== TG 17:0_18:0_18:0 ==

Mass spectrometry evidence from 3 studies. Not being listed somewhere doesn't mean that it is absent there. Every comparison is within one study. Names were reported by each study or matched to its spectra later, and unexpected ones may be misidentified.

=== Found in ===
  liver (Mus musculus) — 2 studies
  skeletal muscle (Danio rerio) — 1 study
  brain (Mus musculus) — 1 study